C1QBP Complement component 1 Q subcomponent-binding protein, mitochondrial, Gallus gallus

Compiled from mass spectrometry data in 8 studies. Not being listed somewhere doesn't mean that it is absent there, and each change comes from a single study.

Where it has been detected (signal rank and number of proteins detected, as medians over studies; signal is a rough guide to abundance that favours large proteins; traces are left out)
* DT40 cells — rank 180 of 4100 (1 study)
* brain — rank 300 of 6300 (1 study)
* midbrain — rank 400 of 5800 (1 study)
* liver — rank 330 of 3300 (2 studies, 240 to 420)
* breast muscle — rank 320 of 1300 (1 study)
* skeletal muscle — rank 440 of 1000 (1 study)
* bursa of Fabricius (Gallus gallus with Reticuloendotheliosis virus) — rank 2400 of 5600 (1 study)

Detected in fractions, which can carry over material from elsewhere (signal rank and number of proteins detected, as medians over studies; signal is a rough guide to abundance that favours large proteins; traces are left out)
* DT40 cells, chromatin — rank 1200 of 4200 (1 study)

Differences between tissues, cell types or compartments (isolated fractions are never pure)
* Gallus gallus embryo cells; migrasomes (trypsin) vs cell body: 2.1-fold higher (n=2)